Heat shock protein 105 kDa (HSPH1) in Gallus gallus [E1BT08]

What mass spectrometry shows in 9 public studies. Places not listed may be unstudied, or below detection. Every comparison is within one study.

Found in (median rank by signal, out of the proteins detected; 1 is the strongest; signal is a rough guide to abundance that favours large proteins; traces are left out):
bursa of Fabricius (Gallus gallus with Reticuloendotheliosis virus): rank 380 of 5600 (1 study)
DT40 cells: rank 500 of 5100 (2 studies, 320 to 680)
brain: rank 550 of 6300 (1 study)
chondrogenic micromass culture: rank 840 of 5900 (1 study)
embryonic fibroblasts: rank 620 of 2300 (1 study)
midbrain: rank 1500 of 5800 (1 study)
liver: rank 3400 of 5300 (1 study)

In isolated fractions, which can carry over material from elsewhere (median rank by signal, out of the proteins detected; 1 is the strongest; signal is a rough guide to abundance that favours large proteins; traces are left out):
DT40 cells, chromatin: rank 400 of 4200 (1 study)

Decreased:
chondrogenic micromass cultures from chicken embryonic limb bud chondroprogenitor cells | day 15 vs day 1 of chondrogenic culture | 1.9-fold (n=3)
chondrogenic micromass cultures from chicken embryonic limb bud chondroprogenitor cells | day 6 vs day 1 of chondrogenic culture | 2.7-fold (n=3)

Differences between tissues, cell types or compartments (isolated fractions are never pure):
Gallus gallus embryo cells | migrasomes (collagen) vs cell body | 1.5-fold lower (n=3)